**TOC33 – Translocase of chloroplast 33, chloroplastic in Arabidopsis thaliana [O23680]**

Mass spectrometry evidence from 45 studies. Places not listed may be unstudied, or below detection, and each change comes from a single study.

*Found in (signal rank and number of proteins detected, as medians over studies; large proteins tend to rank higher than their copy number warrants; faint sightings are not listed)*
• rosette [no. 1100 of 4600 (2 studies, 990 to 1300)]
• seedling [no. 1100 of 4000 (17 studies, middle half 1000 to 1700)]
• shoot [no. 1300 of 4400 (5 studies, 730 to 2800)]
• cultured cells [no. 1400 of 2800 (1 study)]
• whole plant [no. 1800 of 4600 (5 studies, 1000 to 2700)]
• leaf [no. 1500 of 2800 (8 studies, middle half 1000 to 1800)]
• seedling (Arabidopsis thaliana with Actinacidiphila bryophytorum) [no. 1400 of 2400 (1 study)]
• seedling (Arabidopsis thaliana with Actinacidiphila cocklensis) [no. 1500 of 2400 (1 study)]
• seed [no. 2800 of 7800 (1 study)]
• leaf epidermis [no. 2300 of 3700 (1 study)]
• cell suspension culture [no. 2900 of 4800 (1 study)]

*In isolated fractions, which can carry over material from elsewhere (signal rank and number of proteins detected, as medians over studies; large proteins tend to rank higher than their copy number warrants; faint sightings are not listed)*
• inflorescence, nuclei-enriched extract [no. 670 of 3200 (1 study)]
• chloroplasts [no. 760 of 3700 (1 study)]
• seed, polysomes [no. 1300 of 5300 (1 study)]

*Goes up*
• gun1-101 clpc1 double mutant (20 days) vs wild type (11 days) [seedlings of Arabidopsis thaliana Col-0]: 1.5x (n=3)
• 24 h white light vs 0 h (etiolated) [whole seedlings of Arabidopsis thaliana Col-0 grown 3 days in the dark]: 1.8x (n=3)
• 48 h white light vs 0 h (etiolated) [whole seedlings of Arabidopsis thaliana Col-0 grown 3 days in the dark]: 2.6x (n=3)
• 72 h white light vs 0 h (etiolated) [whole seedlings of Arabidopsis thaliana Col-0 grown 3 days in the dark]: 2.7x (n=3)
• 96 h white light vs 0 h (etiolated) [whole seedlings of Arabidopsis thaliana Col-0 grown 3 days in the dark]: 2.6x (n=3)

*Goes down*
• Cvi-0 vs Col-0, imbibed seeds, polysomal fraction [seeds of Arabidopsis thaliana accession Cvi-0 vs seeds of Arabidopsis thaliana accession Col-0]: 2.5x (n=3)
• 150 mM NaCl for 2 days vs untreated, in Col-0 [seedlings of Arabidopsis thaliana Col-0]: 1.6x (n=3)
• lincomycin vs untreated, in Col-0 [6-day-old Arabidopsis thaliana Col-0 seedlings]: 2.5x (n=3)
• carbon starvation vs control with carbon [Arabidopsis thaliana Col-0 plants]: 7x (n=4)
• nitrogen starvation vs control with nitrogen [Arabidopsis thaliana Col-0 plants]: 17x (n=4)
• carbon starvation vs control with carbon, in atg5 knockout [Arabidopsis thaliana plants]: 7.6x (n=4)
• nitrogen starvation vs control with nitrogen, in atg5 knockout [Arabidopsis thaliana plants]: 16x (n=4); this study has 4 more such comparisons

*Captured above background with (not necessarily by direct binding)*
• MKK2-TurboID pull-down vs TurboID alone [streptavidin-enriched biotinylated proteins from aerial parts of estradiol-induced transgenic Arabidopsis thaliana plants]: 7.1x (n=3)
• Tic22-TurboID vs no TurboID, Col-0, high light [streptavidin pull-downs of biotinylated proteins from leaves of Arabidopsis thaliana plants]: 13x (n=3)
• AtGRP7 RNA bait pull-down vs empty beads [AtGRP7 RNA-bait pull-downs from nuclear protein extract of Arabidopsis thaliana seedlings vs empty-bead pull-downs from nuclear protein extract of Arabidopsis thaliana seedlings]: 2.3x (n=4)